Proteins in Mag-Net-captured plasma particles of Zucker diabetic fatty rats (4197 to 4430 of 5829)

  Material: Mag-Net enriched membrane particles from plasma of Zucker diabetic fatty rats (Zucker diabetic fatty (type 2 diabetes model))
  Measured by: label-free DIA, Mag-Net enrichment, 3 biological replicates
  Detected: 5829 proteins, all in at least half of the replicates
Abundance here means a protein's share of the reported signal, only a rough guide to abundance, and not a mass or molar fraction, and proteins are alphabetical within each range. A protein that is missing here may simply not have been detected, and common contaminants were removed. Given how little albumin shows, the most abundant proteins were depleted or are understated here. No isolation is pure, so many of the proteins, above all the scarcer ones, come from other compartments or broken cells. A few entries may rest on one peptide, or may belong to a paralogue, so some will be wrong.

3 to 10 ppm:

| gene | accession | description |
| --- | --- | --- |
| AABR07034730.3 | E9PSU8 | Ig-like domain-containing protein |
| Abcb5 | D4AEL4 | ATP binding cassette subfamily B member 5 |
| Abhd13 | D4A1B6 | Abhydrolase domain containing 13 |
| Adamts7 | Q1EHB3 | A disintegrin and metalloproteinase with thrombospondin motifs 7 |
| Agap2 | Q8CGU4 | Arf-GAP with GTPase, ANK repeat and PH domain-containing protein 2 |
| Agpat4 | Q924S1 | 1-acyl-sn-glycerol-3-phosphate acyltransferase delta |
| Ahnak | A0A0G2JUA5 | AHNAK nucleoprotein |
| Aig1 | B2RZC0 | Aig1 protein |
| Ap1g2 | D3ZGW2 | AP-1 complex subunit gamma |
| Ap5m1 | Q499N2 | AP-5 complex subunit mu-1 |
| Apba3 | O70248 | Amyloid-beta A4 precursor protein-binding family A member 3 |
| Atg12 | Q2TBJ5 | Ubiquitin-like protein ATG12 |
| Atp11c | A0A8I5ZV31 | Phospholipid-transporting ATPase |
| Axl | E9PSY0 | receptor protein-tyrosine kinase |
| Borcs8 | D3Z8D3 | BLOC-1 related complex subunit 8 |
| Bpgm | Q6P6G4 | Phosphoglycerate mutase |
| Bpifa1 | Q8K4I4 | BPI fold-containing family A member 1 |
| Brap | A0A8I5Y120 | BRCA1 associated protein |
| Cacfd1 | D4A9I3 | Calcium channel flower homolog |
| Cant1 | Q8K4Y7 | Soluble calcium-activated nucleotidase 1 |
| Casp9 | Q9JHK1 | Caspase-9 |
| Ccdc25 | D4AAU6 | Coiled-coil domain-containing protein 25 |
| Ccdc51 | Q5PPN7 | Mitochondrial potassium channel |
| Ccdc88a | A0A8I6A5W7 | Coiled coil domain containing 88A |
| Cd82 | O70352 | CD82 antigen |
| Cdc34 | D4A453 | Cell division cycle 34, ubiqiutin conjugating enzyme |
| Cdc42se1 | Q5BJM7 | CDC42 small effector protein 1 |
| Celf1 | Q4QQT3 | CUGBP Elav-like family member 1 |
| Clstn1 | Q6Q0N0 | Calsyntenin-1 |
| Commd5 | Q9ERR2 | COMM domain-containing protein 5 |
| Coq8b | Q6AY19 | Atypical kinase COQ8B, mitochondrial |
| Cpe | P15087 | Carboxypeptidase E |
| Cpeb4 | A0A0G2K3Y6 | Cytoplasmic polyadenylation element binding protein 4 |
| Ctdnep1 | Q3B7T6 | CTD nuclear envelope phosphatase 1 |
| Ctrb1 | P07338 | Chymotrypsinogen B |
| Ctsw | Q561Q9 | Cathepsin W |
| Ctu1 | B1WBV0 | Cytoplasmic tRNA 2-thiolation protein 1 |
| Cul9 | A0A0G2K652 | Cullin 9 |
| Cyb561d2 | Q641Y1 | Transmembrane reductase CYB561D2 |
| Cybb | Q9ERL1 | Cytochrome b-245, beta polypeptide |
| Cyp2b3 | P13107 | Cytochrome P450 2B3 |
| Cyp4a2/Cyp4a14 | P20816 | Cytochrome P450 4A2 |
| Dab2 | O88797 | Disabled homolog 2 |
| Dbh | Q05754 | Dopamine beta-hydroxylase |
| Ddx39b | Q63413 | Spliceosome RNA helicase Ddx39b |
| Defal1 | Q4JEI2 | Defensin alpha-like protein 1 |
| Dennd5b | A0A8I5ZYN4 | DENN domain containing 5B |
| Dennd6a | D4A544 | DENN domain containing 6A |
| Dhodh | Q63707 | Dihydroorotate dehydrogenase (quinone), mitochondrial |
| Dnajb14 | A0A0G2JTM9 | DnaJ heat shock protein family (Hsp40) member B14 |
| Dpy19l3 | D4A9G5 | Dpy-19 like C-mannosyltransferase 3 |
| Ecd | D3ZA55 | Ecdysoneless cell cycle regulator |
| Eif1 | A0A8I6AB39 | Eukaryotic translation initiation factor 1 |
| Eif2ak2 | Q63184 | Interferon-induced, double-stranded RNA-activated protein kinase |
| ENSRNOG00000062853 | A0A8I6ACJ3 | Ig-like domain-containing protein |
| ENSRNOG00000063035 | A0A8I5ZMT8 | Ig-like domain-containing protein |
| ENSRNOG00000063659 | A0A8I5ZQ09 | Ig-like domain-containing protein |
| ENSRNOG00000064670 | A0A8I5Y765 | Ig-like domain-containing protein |
| ENSRNOG00000065459 | A0A8I6ABN8 | Ig-like domain-containing protein |
| ENSRNOG00000066643 | A0A8I6G5W0 | Ig-like domain-containing protein |
| ENSRNOG00000068441 | A0A8I6AMS5 | Ig-like domain-containing protein |
| Erlin1 | B1WBY7 | Erlin |
| Exoc6b | A0A0G2JYR1 | Exocyst complex component |
| Exosc9 | Q4QR75 | Exosome complex component RRP45 |
| Ext1 | G3V901 | Exostosin glycosyltransferase 1 |
| Extl3 | Q9JMA8 | Exostosin-like glycosyltransferase 3 |
| Fadd | Q8R2E7 | FAS-associated death domain protein |
| Fah | P25093 | Fumarylacetoacetase |
| Fam117b | A0A8I6ALF3 | Family with sequence similarity 117, member B |
| Fam234a | Q5M7W6 | Protein FAM234A |
| Fam78a | D3ZW92 | Family with sequence similarity 78, member A |
| Fbp1 | P19112 | Fructose-1,6-bisphosphatase 1 |
| Fbxl18 | A0A8I6AEK2 | F-box and leucine-rich repeat protein 18 |
| Fmo5 | Q8K4C0 | Flavin-containing monooxygenase 5 |
| Fntb | Q02293 | Protein farnesyltransferase subunit beta |
| Fst | P21674 | Follistatin |
| Fth1-ps5 | A0A8I5ZU81 | Ferritin |
| Furin | P23377 | Furin |
| Gcg | P06883 | Pro-glucagon |
| Gcnt4 | A0A8I6ARU0 | Glucosaminyl (N-acetyl) transferase 4 |
| Gfod2 | B1WBV3 | Glucose-fructose oxidoreductase domain containing 2 |
| Ggct | D3ZPV8 | Gamma-glutamyl cyclotransferase |
| Gid8 | Q6YDN8 | GID complex subunit 8 homolog |
| Gng14 | D3ZVY9 | Guanine nucleotide-binding protein subunit gamma |
| Gpaa1 | F7EVW7 | Glycosylphosphatidylinositol anchor attachment 1 |
| Gss | P46413 | Glutathione synthetase |
| Hddc2 | D3ZKT8 | 5'-deoxynucleotidase HDDC2 |
| Hdgf | Q8VHK7 | Hepatoma-derived growth factor |
| Helz | A0A8I6GJ42 | Helicase with zinc finger |
| Hgf | P17945 | Hepatocyte growth factor |
| Hnrnph1 | Q8VHV7 | Heterogeneous nuclear ribonucleoprotein H |
| Hscb | D3ZME7 | HscB mitochondrial iron-sulfur cluster co-chaperone |
| Hsd11b1 | P16232 | 11-beta-hydroxysteroid dehydrogenase 1 |
| Hsp90aa1-ps16 | A0A8I5ZQP6 | Similar to heat shock protein 1, alpha |
| Hyal2 | Q9Z2Q3 | Hyaluronidase-2 |
| Icam1 | Q00238 | Intercellular adhesion molecule 1 |
| Igbp1 | O08836 | Immunoglobulin-binding protein 1 |
| Igsf8 | A0A140TAA1 | Immunoglobulin superfamily, member 8 |
| Il6st | P40190 | Interleukin-6 receptor subunit beta |
| Ilf2 | Q7TP98 | Interleukin enhancer-binding factor 2 |
| Ivd | P12007 | Isovaleryl-CoA dehydrogenase, mitochondrial |
| Jpt2 | Q5BK20 | Jupiter microtubule associated homolog 2 |
| Jtb | O88823 | Protein JTB |
| Katnb1 | A0A0G2JX20 | Katanin p80 WD40 repeat-containing subunit B1 |
| Khnyn | D3Z8M3 | KH and NYN domain containing |
| Leprot | Q9JLS8 | Leptin receptor gene-related protein |
| Lgals2 | Q9Z144 | Galectin-2 |
| Limd2 | Q4KM31 | LIM domain-containing protein 2 |
| LOC100360848 | F1LUS1 | Ig-like domain-containing protein |
| LOC100360940 | D4A7Z5 | Direct IAP-binding protein with low pI |
| Lrrc8b | D4A758 | Leucine rich repeat containing 8 VRAC subunit B |
| Lrrk1 | D3ZRJ7 | non-specific serine/threonine protein kinase |
| Lsm14a | A0A096MJY7 | LSM14A mRNA processing body assembly factor |
| Lsm8 | B2RZB6 | U6 snRNA-associated Sm-like protein LSm8 |
| Maip1 | Q6AY04 | m-AAA protease-interacting protein 1, mitochondrial |
| Mctp1 | D4ABL6 | Multiple C2 and transmembrane domain-containing protein 1 |
| Mettl26 | Q497C3 | Methyltransferase-like 26 |
| Mfsd8 | A0A8I6ANA0 | Major facilitator superfamily domain containing 8 |
| Mgat4b | B2GV39 | Alpha-1,3-mannosyl-glycoprotein 4-beta-N-acetylglucosaminyltransferase B |
| Mid1 | P82458 | E3 ubiquitin-protein ligase Midline-1 |
| Mocs1 | A0A8I6GKB1 | Molybdenum cofactor synthesis 1 |
| Mpdz | O55164 | Multiple PDZ domain protein |
| Mrpl21 | D3ZMR9 | Mitochondrial ribosomal protein L21 |
| Mrps16 | A0A8I5ZXC8 | Mitochondrial ribosomal protein S16 |
| Mslnl | D4AB62 | Mesothelin-like |
| Msra | Q923M1 | Mitochondrial peptide methionine sulfoxide reductase |
| Nadk2 | Q1HCL7 | NAD kinase 2, mitochondrial |
| Nadsyn1 | Q812E8 | Glutamine-dependent NAD(+) synthetase |
| Naip5 | A0A8I6GLQ4 | NLR family, apoptosis inhibitory protein 5 |
| Naxd | D4AAT7 | ATP-dependent (S)-NAD(P)H-hydrate dehydratase |
| Ncf2 | A7E3N2 | Neutrophil cytosol factor 2 |
| Ndc1 | Q6AXN4 | Nucleoporin NDC1 |
| Ndufaf3 | O08776 | NADH dehydrogenase [ubiquinone] 1 alpha subcomplex assembly factor 3 |
| Nell2 | Q62918 | Protein kinase C-binding protein NELL2 |
| Nes | P21263 | Nestin |
| Nf1 | P97526 | Neurofibromin |
| Nmral1 | P86172 | NmrA-like family domain-containing protein 1 |
| Nudt14 | D4A1D4 | Nudix hydrolase 14 |
| O55006 | O55006 | Protein RoBo-1 |
| Ogn | D3ZVB7 | Osteoglycin |
| Orai1 | Q5M848 | Calcium release-activated calcium channel protein 1 |
| Os9 | Q5RKH6 | Protein OS-9 |
| Osbpl5 | A0A8I5ZU98 | Oxysterol-binding protein |
| Osgep | Q9WVS2 | tRNA N6-adenosine threonylcarbamoyltransferase |
| P4ha2 | A0A8I6ASK1 | procollagen-proline 4-dioxygenase |
| Pafah2 | P83006 | Platelet-activating factor acetylhydrolase 2, cytoplasmic |
| Parp14 | F1LZ05 | Poly [ADP-ribose] polymerase |
| Pars2 | Q5M7W7 | Probable proline--tRNA ligase, mitochondrial |
| Pcdh18 | F7EKI5 | Protocadherin 18 |
| Pcolce | O08628 | Procollagen C-endopeptidase enhancer 1 |
| Pdk1 | Q63065 | [Pyruvate dehydrogenase (acetyl-transferring)] kinase isozyme 1, mitochondrial |
| Pfkfb2 | Q9JJH5 | 6-phosphofructo-2-kinase/fructose-2,6-bisphosphatase 2 |
| Pfn3 | M0RCP6 | Profilin-3 |
| Pgpep1 | Q76IC5 | Pyroglutamyl-peptidase 1 |
| Phaf1 | O08654 | Phagosome assembly factor 1 |
| Phlpp2 | D4A254 | PH domain and leucine rich repeat protein phosphatase 2 |
| Pik3r3 | Q63789 | Phosphatidylinositol 3-kinase regulatory subunit gamma |
| Pip4p1 | Q5PPM8 | Type 1 phosphatidylinositol 4,5-bisphosphate 4-phosphatase |
| Pip5k1b | Q5CZZ9 | Phosphatidylinositol 4-phosphate 5-kinase type-1 beta |
| Pkp1 | D3ZY51 | Plakophilin 1 |
| Plscr1 | P58195 | Phospholipid scramblase 1 |
| Pnpt1 | G3V6G7 | polyribonucleotide nucleotidyltransferase |
| Podxl2 | B1WC18 | Podocalyxin-like 2 |
| Poldip2 | E9PT51 | DNA polymerase delta interacting protein 2 |
| Ppih | A0A8I5ZMT9 | Peptidyl-prolyl cis-trans isomerase |
| Ppp3cb | P20651 | Serine/threonine-protein phosphatase 2B catalytic subunit beta isoform |
| Prkd3 | D4A229 | Serine/threonine-protein kinase |
| Prpf39 | D4A5S9 | Pre-mRNA processing factor 39 |
| Psmg1 | A0A8I6A4K6 | Proteasome assembly chaperone 1 |
| Pstpip2 | A0A8I5ZZT4 | Proline-serine-threonine phosphatase-interacting protein 2 |
| Ptdss2 | B2GV22 | Phosphatidylserine synthase 2 |
| Ptges2 | D4AE56 | Prostaglandin E synthase 2 |
| Ptgfrn | Q62786 | Prostaglandin F2 receptor negative regulator |
| Ptrhd1 | D3ZBG6 | aminoacyl-tRNA hydrolase |
| Q5BK39 | Q5BK39 | Transmembrane protein C16orf54 homolog |
| Q5XII8 | Q5XII8 | Protein C1orf43 homolog |
| Qng1 | F7FM32 | Queuosine salvage protein |
| Rab4a | P05714 | Ras-related protein Rab-4A |
| Rgs7 | P49803 | Regulator of G-protein signaling 7 |
| Rhbdl3 | D4AAW6 | Rhomboid-related protein 3 |
| Rhot2 | Q7TSA0 | Mitochondrial Rho GTPase 2 |
| Ric8b | Q80ZG0 | Chaperone Ric-8B |
| Rig1 | D4ADT5 | RNA helicase |
| Rimoc1 | A0A0G2JVL5 | Similar to expressed sequence AW549877 |
| Rint1 | A0A8I5ZVY6 | RAD50 interactor 1 |
| Rpa3 | D4A845 | Replication protein A3 |
| Rpia | D4A7L6 | ribose-5-phosphate isomerase |
| Rpl4-ps1 | A0A8I6ASF5 | Similar to 60S ribosomal protein L4 (L1) |
| Rtn4ip1 | B2GUZ6 | Reticulon 4 interacting protein 1 |
| S100a9 | P50116 | Protein S100-A9 |
| Sardh | Q64380 | Sarcosine dehydrogenase, mitochondrial |
| Sft2d2 | Q4FZV2 | Vesicle transport protein SFT2B |
| Slc20a2 | Q63488 | Sodium-dependent phosphate transporter 2 |
| Smg7 | A0A0U1RRS5 | Nonsense-mediated mRNA decay factor |
| Smox | B1WBU6 | Spermine oxidase |
| Snx32 | F1LU14 | Sorting nexin |
| Sptlc1 | D4A2H2 | Serine palmitoyltransferase 1 |
| Srp19 | B2RZ66 | Signal recognition particle 19 kDa protein |
| Srp72 | A0A8I6AW91 | Signal recognition particle subunit SRP72 |
| Ssx2ip | Q8CGZ2 | Afadin- and alpha-actinin-binding protein |
| St3gal4 | P61131 | CMP-N-acetylneuraminate-beta-galactosamide-alpha-2,3-sialyltransferase 4 |
| Supt5h | A0A8I5ZQE4 | Transcription elongation factor SPT5 |
| Szrd1 | Q5XIA2 | SUZ RNA-binding domain-containing |
| Tbc1d2b | A0A8I6ALB6 | TBC1 domain family, member 2B |
| Them4 | Q566R0 | Acyl-coenzyme A thioesterase THEM4 |
| Timm17b | A0A8J8XD91 | Translocase of inner mitochondrial membrane 17b |
| Timm23 | O35093 | Mitochondrial import inner membrane translocase subunit Tim23 |
| Tmem120a | Q5HZE2 | Transmembrane protein 120A |
| Tmem126a | Q5HZA9 | Transmembrane protein 126A |
| Tmem179b | A0A8I6AC18 | Transmembrane protein 179B |
| Tmem254 | Q5U220 | Transmembrane protein 254 |
| Tmem97 | Q5U3Y7 | Sigma intracellular receptor 2 |
| Tmlhe | Q91ZW6 | Trimethyllysine dioxygenase, mitochondrial |
| Tnrc6b | A0A0G2K6R0 | Trinucleotide repeat containing adaptor 6B |
| Tor1b | Q2M2S1 | Torsin |
| Trappc6a | D4A3S0 | Trafficking protein particle complex subunit 6A |
| Trim58 | D3ZYF5 | Tripartite motif-containing 58 |
| Trim65 | D3ZY16 | Tripartite motif-containing 65 |
| Trip6 | B1WC42 | Thyroid hormone receptor interactor 6 |
| Tspan31 | Q5U1V9 | Tetraspanin-31 |
| Tspan32 | F7F785 | Tetraspanin |
| Txn2 | P97615 | Thioredoxin, mitochondrial |
| Txnip | Q5M7W1 | Thioredoxin-interacting protein |
| Upf3b | A0A0U1RRP3 | UPF3B, regulator of nonsense mediated mRNA decay |
| Usp40 | D3ZL95 | ubiquitinyl hydrolase 1 |
| Vps13b | A0A8I5Y7Q0 | Vacuolar protein sorting 13 homolog B |
| Wars2 | F1M8H2 | tryptophan--tRNA ligase |
| Wdr41 | F7ETI3 | WD repeat domain 41 |
| Wwc3 | M0R8P6 | WWC family member 3 |
| Yod1 | Q32Q05 | Ubiquitin thioesterase OTU1 |
| Zdhhc17 | E9PTT0 | Palmitoyltransferase ZDHHC17 |
| Zer1 | F1LQI6 | Zyg-11 related, cell cycle regulator |
| Zfyve26 | D4A8G9 | Zinc finger FYVE domain-containing protein 26 |
| Zng1 | Q99MB4 | Zinc-regulated GTPase metalloprotein activator 1 |